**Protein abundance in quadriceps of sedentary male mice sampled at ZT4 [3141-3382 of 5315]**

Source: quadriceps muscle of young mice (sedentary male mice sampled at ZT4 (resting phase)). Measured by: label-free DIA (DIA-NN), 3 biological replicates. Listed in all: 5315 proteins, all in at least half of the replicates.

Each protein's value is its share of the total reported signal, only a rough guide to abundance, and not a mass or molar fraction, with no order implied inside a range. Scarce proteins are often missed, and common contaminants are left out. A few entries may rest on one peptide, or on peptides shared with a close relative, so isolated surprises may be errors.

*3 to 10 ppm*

| symbol | accession | protein |
| --- | --- | --- |
| Aasdhppt | Q9CQF6 | L-aminoadipate-semialdehyde dehydrogenase-phosphopantetheinyl transferase |
| Abhd5 | Q9DBL9 | 1-acylglycerol-3-phosphate O-acyltransferase ABHD5 |
| Acbd3 | Q8BMP6 | Golgi resident protein GCP60 |
| Acot7 | Q91V12 | Cytosolic acyl coenzyme A thioester hydrolase |
| Actr3b | Q641P0 | Actin-related protein 3B |
| Aebp1 | Q640N1 | Adipocyte enhancer-binding protein 1 |
| Ahcyl1 | Q80SW1 | S-adenosylhomocysteine hydrolase-like protein 1 |
| Ahcyl2 | Q68FL4 | Putative adenosylhomocysteinase 3 |
| Ampd3 | O08739 | AMP deaminase 3 |
| Ano6 | Q6P9J9 | Anoctamin-6 |
| Ap3d1 | O54774 | AP-3 complex subunit delta-1 |
| Arfgef2 | A2A5R2 | Brefeldin A-inhibited guanine nucleotide-exchange protein 2 |
| Arhgap18 | Q8K0Q5 | Rho GTPase-activating protein 18 |
| Arhgef7 | Q9ES28 | Rho guanine nucleotide exchange factor 7 |
| Arl2 | Q9D0J4 | ADP-ribosylation factor-like protein 2 |
| Asb5 | Q9D1A4 | Ankyrin repeat and SOCS box protein 5 |
| Atg4b | A0A0R4J065 | Cysteine protease |
| Atp6v1d | Q3UJH5 | V-type proton ATPase subunit D |
| Atp6v1g1 | Q9CR51 | V-type proton ATPase subunit G 1 |
| Azgp1 | Q64726 | Zinc-alpha-2-glycoprotein |
| Bud31 | Q6PGH1 | Protein BUD31 homolog |
| C1qtnf9 | Q4ZJN1 | Complement C1q and tumor necrosis factor-related protein 9 |
| C6 | E9Q6D8 | Complement component C6 |
| Cab39l | Q9DB16 | Calcium-binding protein 39-like |
| Castor2 | Q8CAB8 | Cytosolic arginine sensor for mTORC1 subunit 2 |
| Cav3 | P51637 | Caveolin-3 |
| Ccdc93 | Q7TQK5 | Coiled-coil domain-containing protein 93 |
| Ccpg1 | D3Z7R9 | Cell cycle progression 1 |
| Cdc16 | Q8R349 | Cell division cycle protein 16 homolog |
| Cdk5rap3 | Q99LM2 | CDK5 regulatory subunit-associated protein 3 |
| Cfap58 | B2RW38 | Cilia- and flagella-associated protein 58 |
| Cfhr4 | B2RUG5 | EG214403 protein |
| Chmp1a | Q921W0 | Charged multivesicular body protein 1a |
| Ciao3 | Q7TMW6 | Cytosolic iron-sulfur assembly component 3 |
| Clasp2 | Q8BRT1 | CLIP-associating protein 2 |
| Clcc1 | Q99LI2 | Chloride channel CLIC-like protein 1 |
| Clec16a | Q80U30 | Protein CLEC16A |
| Clint1 | Q5SUH7 | Clathrin interactor 1 |
| Clpx | Q9JHS4 | ATP-dependent clpX-like chaperone, mitochondrial |
| Cnksr1 | A2A9K7 | Connector enhancer of kinase suppressor of Ras 1 |
| Cnn2 | Q08093 | Calponin-2 |
| Cog6 | Q8R3I3 | Conserved oligomeric Golgi complex subunit 6 |
| Commd3 | Q63829 | COMM domain-containing protein 3 |
| Copz1 | P61924 | Coatomer subunit zeta-1 |
| Cr2 | A0A1B0GS59 | Complement component receptor 1-like protein |
| Crbn | Q8C7D2 | Protein cereblon |
| Csl | Q80X68 | Citrate synthase |
| Ctnnd1 | P30999 | Catenin delta-1 |
| Ctsc | P97821 | Dipeptidyl peptidase 1 |
| Cyp2d22 | Q91W87 | Cytochrome P450 |
| Dcaf7 | P61963 | DDB1- and CUL4-associated factor 7 |
| Dis3l2 | Q8CI75 | DIS3-like exonuclease 2 |
| Dnajc13 | G3X922 | DnaJ heat shock protein family (Hsp40) member C13 |
| Ears2 | Q9CXJ1 | Nondiscriminating glutamyl-tRNA synthetase EARS2, mitochondrial |
| Efhd2 | Q8C845 | EF hand domain containing 2 |
| Ei24 | Q61070 | Etoposide-induced protein 2.4 |
| Eif2b2 | Q99LD9 | Translation initiation factor eIF2B subunit beta |
| Elp1 | Q7TT37 | Elongator complex protein 1 |
| Emc6 | Q9CQW0 | ER membrane protein complex subunit 6 |
| Emc8 | O70378 | ER membrane protein complex subunit 8 |
| Endod1 | Q8C522 | Endonuclease domain-containing 1 protein |
| Epn3 | Q91W69 | Epsin-3 |
| Exoc3 | Q6KAR6 | Exocyst complex component 3 |
| Fam234a | Q8C0Z1 | Protein FAM234A |
| Fcgrt | Q61559 | IgG receptor FcRn large subunit p51 |
| Fdx2 | Q9CPW2 | Ferredoxin-2, mitochondrial |
| Fndc1 | A0A6I8MWX0 | Fibronectin type III domain-containing protein 1 |
| Fxr2 | A0A991EKZ2 | FMR1 autosomal homolog 2 |
| Fyttd1 | Q91Z49 | UAP56-interacting factor |
| G6pc3 | Q6NSQ9 | Glucose-6-phosphatase 3 |
| Galm | Q8K157 | Galactose mutarotase |
| Gbp9 | Q8BTS3 | Guanylate-binding protein 9 |
| Glyr1 | D3YYT1 | Cytokine-like nuclear factor N-PAC |
| Gm55359 | A0A2I3BQS8 | Predicted gene, 55359 |
| Gmppb | Q8BTZ7 | Mannose-1-phosphate guanylyltransferase catalytic subunit beta |
| Golga4 | Q91VW5 | Golgin subfamily A member 4 |
| Grb14 | Q9JLM9 | Growth factor receptor-bound protein 14 |
| Gstt2 | Q61133 | Glutathione S-transferase theta-2 |
| H2-K1 | P01901 | H-2 class I histocompatibility antigen, K-B alpha chain |
| H2ac21 | Q64522 | Histone H2A type 2-B |
| Hdgfl3 | Q9JMG7 | Hepatoma-derived growth factor-related protein 3 |
| Hif1an | Q8BLR9 | Hypoxia-inducible factor 1-alpha inhibitor |
| Higd1a | Q9JLR9 | HIG1 domain family member 1A, mitochondrial |
| Hnrnpa0 | Q9CX86 | Heterogeneous nuclear ribonucleoprotein A0 |
| Hprt1 | P00493 | Hypoxanthine-guanine phosphoribosyltransferase |
| Hsd17b11 | Q9EQ06 | Estradiol 17-beta-dehydrogenase 11 |
| Igkv10-96 | A1A540 | Igk protein |
| Iglv2 | A4FU62 | LOC207685 protein |
| Ilvbl | Q8BU33 | 2-hydroxyacyl-CoA lyase 2 |
| Inf2 | E9QLA5 | Inverted formin-2 |
| Itih5 | Q8BJD1 | Inter-alpha-trypsin inhibitor heavy chain H5 |
| Jak1 | B1ASP2 | Tyrosine-protein kinase |
| junctin | Q9EQ68 | Junctin |
| Kctd12 | Q6WVG3 | BTB/POZ domain-containing protein KCTD12 |
| Ky | Q8C8H8 | Kyphoscoliosis peptidase |
| Lemd3 | Q9WU40 | Inner nuclear membrane protein Man1 |
| Lpgat1 | Q91YX5 | Acyl-CoA:lysophosphatidylglycerol acyltransferase 1 |
| Lrrfip2 | A0A668KLE1 | Leucine-rich repeat flightless-interacting protein 2 |
| Lsm12 | Q9D0R8 | Protein LSM12 |
| Lsm2 | O35900 | U6 snRNA-associated Sm-like protein LSm2 |
| Luc7l2 | Q7TNC4 | Putative RNA-binding protein Luc7-like 2 |
| Ly6a | P05533 | Lymphocyte antigen 6A-2/6E-1 |
| Macf1 | B1ARU4 | Actin cross-linking family 7 |
| Magohb/Magoh | Q9CQL1 | Protein mago nashi homolog 2 |
| Mars2 | Q499X9 | Methionine--tRNA ligase, mitochondrial |
| Mcat | Q8R3F5 | Malonyl-CoA-acyl carrier protein transacylase, mitochondrial |
| Mecp2 | Q9Z2D6 | Methyl-CpG-binding protein 2 |
| Mettl13 | Q91YR5 | eEF1A lysine and N-terminal methyltransferase |
| Mfge8 | P21956 | Lactadherin |
| Micu1 | Q8VCX5 | Calcium uptake protein 1, mitochondrial |
| Mindy1 | Q76LS9 | Ubiquitin carboxyl-terminal hydrolase MINDY-1 |
| Mmaa | Q8C7H1 | Methylmalonic aciduria type A homolog, mitochondrial |
| Mpv17 | P19258 | Mitochondrial inner membrane protein Mpv17 |
| Mrpl1 | Q99N96 | Large ribosomal subunit protein uL1m |
| Mrpl18 | Q9CQL5 | Large ribosomal subunit protein uL18m |
| Mrpl22 | Q8BU88 | Large ribosomal subunit protein uL22m |
| Mrpl24 | Q9CQ06 | Large ribosomal subunit protein uL24m |
| Mrpl30 | Q9D7N6 | Large ribosomal subunit protein uL30m |
| Mrpl33 | Q9CQP0 | Large ribosomal subunit protein bL33m |
| Mrpl44 | Q9CY73 | Large ribosomal subunit protein mL44 |
| Mrps11 | Q9DCA2 | Small ribosomal subunit protein uS11m |
| Mrps21 | P58059 | Small ribosomal subunit protein bS21m |
| Mrps26 | Q80ZS3 | Small ribosomal subunit protein mS26 |
| Mrps31 | Q61733 | Small ribosomal subunit protein mS31 |
| Mrps6 | P58064 | Small ribosomal subunit protein bS6m |
| Mterf2 | Q8BKY8 | Transcription termination factor 2, mitochondrial |
| Myo1b | P46735 | Unconventional myosin-Ib |
| Ndufaf7 | Q9CWG8 | Protein arginine methyltransferase NDUFAF7, mitochondrial |
| Ngly1 | Q9JI78 | Peptide-N(4)-(N-acetyl-beta-glucosaminyl)asparagine amidase |
| Nhlrc1 | Q8BR37 | E3 ubiquitin-protein ligase NHLRC1 |
| Npc1 | O35604 | NPC intracellular cholesterol transporter 1 |
| Nrdc | Q8BHG1 | Nardilysin |
| Ntmt1 | Q8R2U4 | N-terminal Xaa-Pro-Lys N-methyltransferase 1 |
| Nudcd1 | Q6PIP5 | NudC domain-containing protein 1 |
| Nudt6 | Q8CH40 | Nucleoside diphosphate-linked moiety X motif 6 |
| Nudt7 | Q99P30 | Peroxisomal coenzyme A diphosphatase NUDT7 |
| Nup214 | Q80U93 | Nuclear pore complex protein Nup214 |
| Oxa1l | Q8BGA9 | Mitochondrial inner membrane protein OXA1L |
| Oxld1 | Q9CR10 | Oxidoreductase-like domain-containing protein 1 |
| Pabpn1 | Q8CCS6 | Polyadenylate-binding protein 2 |
| Pald1 | P70261 | Paladin |
| Paox | Q8C0L6 | Peroxisomal N(1)-acetyl-spermine/spermidine oxidase |
| Papln | Q9EPX2 | Papilin |
| Pars2 | Q8CFI5 | Probable proline--tRNA ligase, mitochondrial |
| Pcm1 | Q9R0L6 | Pericentriolar material 1 protein |
| Pctp | P53808 | Phosphatidylcholine transfer protein |
| Pde12 | Q3TIU4 | 2',5'-phosphodiesterase 12 |
| Pde4a | O89084 | 3',5'-cyclic-AMP phosphodiesterase 4A |
| Pdlim4 | P70271 | PDZ and LIM domain protein 4 |
| Pds5b | Q4VA53 | Sister chromatid cohesion protein PDS5 homolog B |
| Pfkl | P12382 | ATP-dependent 6-phosphofructokinase, liver type |
| Pgk2 | P09041 | Phosphoglycerate kinase 2 |
| Phldb1 | Q6PDH0 | Pleckstrin homology-like domain family B member 1 |
| Pik3r1 | P26450 | Phosphatidylinositol 3-kinase regulatory subunit alpha |
| Pip5k1a | P70182 | Phosphatidylinositol 4-phosphate 5-kinase type-1 alpha |
| Pir | Q9D711 | Pirin |
| Plbd2 | Q3TCN2 | Putative phospholipase B-like 2 |
| Pld3 | O35405 | 5'-3' exonuclease PLD3 |
| Plpp3 | Q99JY8 | Phospholipid phosphatase 3 |
| Plxdc2 | Q9DC11 | Plexin domain-containing protein 2 |
| Pnn | O35691 | Pinin |
| Polb | Q8K409 | DNA polymerase beta |
| Polr2m | A0A3B2WBC6 | Polymerase (RNA) II (DNA directed) polypeptide M |
| Ppat | Q8CIH9 | Amidophosphoribosyltransferase |
| Ppox | P51175 | Protoporphyrinogen oxidase |
| Ppp1cc | A0A0G2JFF1 | Serine/threonine-protein phosphatase |
| Ppp1r12a | Q9DBR7 | Protein phosphatase 1 regulatory subunit 12A |
| Prkaa1 | Q5EG47 | 5'-AMP-activated protein kinase catalytic subunit alpha-1 |
| Prkcd | P28867 | Protein kinase C delta type |
| Prkg1 | P0C605 | cGMP-dependent protein kinase 1 |
| Prorp | Q8JZY4 | Mitochondrial ribonuclease P catalytic subunit |
| Prph | G5E846 | Peripherin |
| Ptgis | O35074 | Prostacyclin synthase |
| Pum1 | Q3TRI4 | Pumilio homolog 1 |
| Pycr3 | Q9DCC4 | Pyrroline-5-carboxylate reductase 3 |
| Q5EBG8 | Q5EBG8 | Uncharacterized protein C1orf50 homolog |
| Q61933 | Q61933 | Myosin heavy chain |
| Qrsl1 | Q9CZN8 | Glutamyl-tRNA(Gln) amidotransferase subunit A, mitochondrial |
| Rab3c | P62823 | Ras-related protein Rab-3C |
| Rad21 | Q61550 | Double-strand-break repair protein rad21 homolog |
| Ralb | Q9JIW9 | Ras-related protein Ral-B |
| Raly | Q64012 | RNA-binding protein Raly |
| Rangrf | Q9JIB0 | Ran guanine nucleotide release factor |
| Rasa1 | E9PYG6 | Ras GTPase-activating protein 1 |
| Rbm20 | Q3UQS8 | RNA-binding protein 20 |
| Rbm39 | Q8VH51 | RNA-binding protein 39 |
| Retn | Q99P87 | Resistin |
| Rpl22l1 | Q9D7S7 | Ribosomal protein eL22-like 1 |
| Rpl3 | P27659 | Large ribosomal subunit protein uL3 |
| Rprd1b | Q9CSU0 | Regulation of nuclear pre-mRNA domain-containing protein 1B |
| Rrm1 | P07742 | Ribonucleoside-diphosphate reductase large subunit |
| Rufy3 | A0A0G2JFT8 | RUN and FYVE domain containing 3 |
| Sacs | Q9JLC8 | Sacsin |
| Sae1 | Q9R1T2 | SUMO-activating enzyme subunit 1 |
| Sec16a | E9QAT4 | Protein transport protein Sec16A |
| Sec24b | Q80ZX0 | SEC24 homolog B, COPII coat complex component |
| Sec63 | Q8VHE0 | Translocation protein SEC63 homolog |
| Septin4 | P28661 | Septin-4 |
| Sh2b1 | Q91ZM2 | SH2B adapter protein 1 |
| Slc25a35 | Q5SWT3 | Solute carrier family 25 member 35 |
| Slc27a4 | Q91VE0 | Long-chain fatty acid transport protein 4 |
| Slc2a1 | P17809 | Solute carrier family 2, facilitated glucose transporter member 1 |
| Slc35f6 | Q8VE96 | Solute carrier family 35 member F6 |
| Smarcc2 | Q3UID0 | SWI/SNF related, matrix associated, actin dependent regulator of chromatin, subfamily c, member 2 |
| Smc3 | Q9CW03 | Structural maintenance of chromosomes protein 3 |
| Smdt1 | Q9DB10 | Essential MCU regulator, mitochondrial |
| Smpdl3a | P70158 | Cyclic GMP-AMP phosphodiesterase SMPDL3A |
| Snrpb2 | Q9CQI7 | U2 small nuclear ribonucleoprotein B'' |
| Snw1 | A0A0B4J1E2 | SNW domain-containing protein 1 |
| Snx1 | Q9WV80 | Sorting nexin-1 |
| Snx27 | Q3UHD6 | Sorting nexin-27 |
| Sparc | P07214 | SPARC |
| Sparcl1 | P70663 | SPARC-like protein 1 |
| Specc1l | Q2KN98 | Cytospin-A |
| Sumo1 | P63166 | Small ubiquitin-related modifier 1 |
| Surf1 | P09925 | Surfeit locus protein 1 |
| Svip | Q3UZP4 | Small VCP/p97-interacting protein |
| Syap1 | Q9D5V6 | Synapse-associated protein 1 |
| Syne2 | Q6ZWQ0 | Nesprin-2 |
| Tango2 | P54797 | Transport and Golgi organization 2 homolog |
| Tex264 | E9Q137 | Testis-expressed protein 264 homolog |
| Timm17b | Q9Z0V7 | Mitochondrial import inner membrane translocase subunit Tim17-B |
| Tinagl1 | Q99JR5 | Tubulointerstitial nephritis antigen-like |
| Tm9sf4 | Q8BH24 | Transmembrane 9 superfamily member 4 |
| Tmem126b | Q9D1R1 | Complex I assembly factor TMEM126B, mitochondrial |
| Tmem186 | Q9CR76 | Transmembrane protein 186 |
| Tmem201 | A2A8U2 | Transmembrane protein 201 |
| Tmem205 | Q91XE8 | Transmembrane protein 205 |
| Tmem230 | Q8CIB6 | Transmembrane protein 230 |
| Tmlhe | Q91ZE0 | Trimethyllysine dioxygenase, mitochondrial |
| Tmsb10 | Q6ZWY8 | Thymosin beta-10 |
| Tor2a | Q8R1J9 | Torsin-2A |
| Tprkb | Q8QZZ7 | EKC/KEOPS complex subunit Tprkb |
| Trim7 | Q5NCB7 | RING-type E3 ubiquitin transferase |
| Trmu | Q9DAT5 | Mitochondrial tRNA-specific 2-thiouridylase 1 |
| Tuba3a | P05214 | Tubulin alpha-3 chain |
| Ube3c | Q80U95 | Ubiquitin-protein ligase E3C |
| Ublcp1 | Q8BGR9 | Ubiquitin-like domain-containing CTD phosphatase 1 |
| Vac14 | Q80WQ2 | Protein VAC14 homolog |
| Vps45 | P97390 | Vacuolar protein sorting-associated protein 45 |
| Wdr48 | Q8BH57 | WD repeat-containing protein 48 |
| Ythdf3 | Q8BYK6 | YTH domain-containing family protein 3 |